## Phytyl ester synthase 1, chloroplastic (PES1), Arabidopsis thaliana

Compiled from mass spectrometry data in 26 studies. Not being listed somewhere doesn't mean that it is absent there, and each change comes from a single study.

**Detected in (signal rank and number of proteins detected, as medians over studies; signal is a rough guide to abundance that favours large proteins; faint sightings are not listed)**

• seed  no. 2000 of 7800 (1 study)
• seedling  no. 2400 of 4900 (11 studies, middle half 2000 to 3100)
• shoot  no. 2800 of 6000 (3 studies, 900 to 3000)
• root  no. 3400 of 7100 (4 studies, 2300 to 5300)
• whole plant  no. 3400 of 5500 (4 studies, 2200 to 5200)

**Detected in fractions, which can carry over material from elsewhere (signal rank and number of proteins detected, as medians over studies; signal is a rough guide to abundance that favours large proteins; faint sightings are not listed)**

• shoot, thylakoids  no. 630 of 2600 (1 study)

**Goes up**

• lhy cca1 mutant vs wild type, both at 90 min twilight, in rosettes of Arabidopsis thaliana Col-0 plants grown in 12 h light/12 h dark: 1.7x (n=4)
• clpc1 mutant vs wild type, in seedlings of Arabidopsis thaliana Col-0: 1.7x (n=3)
• var1-1 mutant vs wild type, under cold stress at 12 °C, in whole Arabidopsis thaliana plants: 1.6x (n=3)
• proUBQ10::sfGFP-MfnG (OMY-producing) vs wild type, in shoots of 14-day-old Arabidopsis thaliana seedlings grown on MS Gelzan plates: 1.9x (n=3)
• light-grown vs dark-grown, in Arabidopsis thaliana cell suspension cultures: 2.6x (n=4)
• carbon starvation vs control with carbon, in Arabidopsis thaliana Col-0 plants: 2.2x (n=4)
• nitrogen starvation vs control with nitrogen, in Arabidopsis thaliana Col-0 plants: 3.4x (n=4)
• nitrogen starvation vs control with nitrogen, in atg5 knockout, in Arabidopsis thaliana plants: 4.6x (n=4)
• carbon starvation vs control with carbon, in atg7 knockout, in Arabidopsis thaliana plants: 2.9x (n=4); this study has 2 more such comparisons

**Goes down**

• pNHP1 line vs wild type, in leaves of 28-day-old Arabidopsis thaliana plants: 1.8x (n=3)
• pNHP2 line vs wild type, in leaves of 28-day-old Arabidopsis thaliana plants: 1.8x (n=3)
• Cvi-0 vs Col-0, imbibed seeds, polysomal fraction, in seeds of Arabidopsis thaliana accession Cvi-0 vs seeds of Arabidopsis thaliana accession Col-0: 5.1x (n=3)
• 48 h phosphate resupply vs continued phosphate starvation, in shoots of Arabidopsis thaliana seedlings: 1.8x (n=4)